Sus scrofa DBI – Acyl-CoA-binding protein

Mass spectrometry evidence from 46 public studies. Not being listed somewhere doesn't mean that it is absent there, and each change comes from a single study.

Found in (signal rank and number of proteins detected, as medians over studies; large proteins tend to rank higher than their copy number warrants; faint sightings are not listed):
retina | #18 of 630 (2 studies, 16 to 19)
cerebral cortex | #120 of 4600 (1 study)
skeletal muscle | #57 of 780 (1 study)
monocyte-derived macrophages | #34 of 170 (1 study)
liver | #100 of 1500 (1 study)
pancreatic ductal organoids | #250 of 8300 (1 study)
fermented sausage (Sus scrofa with Lactococcus lactis) | #120 of 1900 (1 study)
left atrium | #220 of 5200 (1 study)
liver | #200 of 3700 (2 studies, 31 to 360)
monocyte-derived macrophages (Sus scrofa with Suid alphaherpesvirus 1) | #50 of 200 (1 study)
caudate nucleus | #250 of 5100 (1 study)
right atrium | #270 of 5200 (1 study)
heart left ventricle | #200 of 2400 (2 studies, 100 to 310)
lung | #290 of 4600 (1 study)
lung lower lobe | #250 of 3200 (1 study)
left ventricle | #320 of 5000 (1 study)
right ventricle | #320 of 5000 (1 study)
lung upper lobe | #250 of 2900 (1 study)
lung | #340 of 4200 (2 studies, 280 to 390)
skeletal muscle | #230 of 1800 (4 studies, 120 to 340)
monocyte-derived macrophages (Sus scrofa with African swine fever virus) | #91 of 270 (1 study)
longissimus dorsi muscle | #420 of 5100 (1 study)
skeletal muscle (upper arm) | #250 of 1600 (1 study)
muscle satellite cells | #340 of 2700 (1 study)
skeletal muscle (thigh) | #280 of 1700 (1 study)
peripheral blood mononuclear cells | #370 of 2800 (1 study)
triceps brachii muscle | #220 of 950 (1 study)
heart | #330 of 2000 (2 studies, 280 to 390)
oocytes | #310 of 1700 (1 study)
pancreas | #600 of 6500 (2 studies, 260 to 940)
biceps femoris muscle | #230 of 910 (1 study)
adenohypophysis | #420 of 2600 (1 study)
jejunum | #310 of 1300 (1 study)
cerebrospinal fluid | #230 of 740 (1 study)
duodenum | #510 of 3500 (1 study)
jejunum (Sus scrofa domesticus with Porcine epidemic diarrhea virus) | #310 of 1300 (1 study)
airway leukocytes | #440 of 2400 (1 study)
bladder urothelium | #200 of 490 (1 study)
endometrium | #910 of 5100 (1 study)
sperm | #590 of 1800 (1 study)
proximal colon | #850 of 3500 (1 study)
glomerulus | #540 of 1400 (1 study)
jejunum | #950 of 3500 (1 study)
blood plasma | #530 of 1000 (1 study)
stomach pylorus | #940 of 3000 (1 study)
ileum | #1000 of 3300 (1 study)
heart | #740 of 1400 (1 study)
vocal fold | #870 of 1600 (1 study)
distal colon | #1300 of 3200 (1 study)
kidney | #1500 of 3300 (1 study)
granulosa cells | #1900 of 4300 (1 study)
anterior pituitary cells | #2500 of 6400 (1 study)

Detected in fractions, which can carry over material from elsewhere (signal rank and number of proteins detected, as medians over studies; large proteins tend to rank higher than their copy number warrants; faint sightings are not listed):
liver, microsomes | #35 of 240 (1 study)
liver, cytosol | #98 of 1300 (1 study)
seminal plasma, extracellular vesicles | #120 of 1700 (3 studies, 64 to 180)
kidney, cytosol | #150 of 1600 (1 study)
gastric parietal cells, stimulation-associated vesicles | #300 of 2400 (1 study)
gastric parietal cells, tubulovesicles | #330 of 2400 (1 study)
liver, microsomes | #400 of 1600 (1 study)

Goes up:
6 months vs 0 months old, large-body Lijiang pigs, in longissimus dorsi muscle of large-body Lijiang pigs: 2.7-fold (n=3)
6 months vs 0 months old, small-body Lijiang pigs, in longissimus dorsi muscle of small-body Lijiang pigs: 1.7-fold (n=3)
differentiated vs proliferating, DMD, in satellite cells isolated from skeletal muscle of 3-day-old pigs and expanded in culture: 1.7-fold (n=4)

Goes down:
postnatal day 7 vs adult, in liver microsomes of Göttingen minipigs: 1.5-fold (n=4)
postnatal day 3 vs adult, in liver microsomes of Göttingen minipigs: 1.8-fold (n=4)
Duchenne muscular dystrophy model (DMD exon 52 deletion) vs wild type, in skeletal muscle (tibialis cranialis) of 3.5-month-old pigs: 3-fold (n=3)